# 2-oxoglutarate dehydrogenase complex component E1 (OGDH), Macaca mulatta

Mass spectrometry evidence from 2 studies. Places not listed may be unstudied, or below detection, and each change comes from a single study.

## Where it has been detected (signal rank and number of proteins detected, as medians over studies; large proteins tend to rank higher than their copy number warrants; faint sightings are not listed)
  heart  rank 140 of 3300 (1 study)
  kidney  rank 220 of 5900 (1 study)
  adrenal gland  rank 380 of 7100 (1 study)
  thymus  rank 460 of 6800 (1 study)
  supramarginal gyrus  rank 460 of 6200 (1 study)
  skeletal muscle  rank 270 of 2000 (1 study)
  superior temporal gyrus  rank 470 of 6000 (1 study)
  frontal pole  rank 480 of 6000 (1 study)
  hypothalamus  rank 520 of 6100 (1 study)
  hippocampus  rank 540 of 5800 (1 study)
  stomach  rank 580 of 6600 (1 study)
  femoral artery  rank 440 of 3500 (1 study)
  skin of back  rank 560 of 5300 (1 study)
  thyroid gland  rank 560 of 5000 (1 study)
  primary visual cortex  rank 280 of 1200 (1 study)
  cecum  rank 760 of 6500 (1 study)
  entorhinal cortex  rank 340 of 1300 (1 study)
  pituitary gland  rank 830 of 7200 (1 study)
  carotid artery  rank 650 of 4500 (1 study)
  lung  rank 770 of 6200 (1 study)
  femoral vein  rank 570 of 3300 (1 study)
  pancreas  rank 730 of 5300 (1 study)
  spleen  rank 840 of 6400 (1 study)
  aortic arch  rank 740 of 4800 (1 study)
  duodenum  rank 900 of 5900 (1 study)
  ileocecum  rank 900 of 5300 (1 study)
  dorsolateral prefrontal cortex  rank 410 of 1100 (1 study)
  ovary  rank 880 of 4400 (1 study)
  facial skin  rank 790 of 3400 (1 study)
  liver  rank 1000 of 4900 (1 study)
  uterus  rank 1000 of 4800 (1 study)
  fallopian tube  rank 1300 of 6400 (1 study)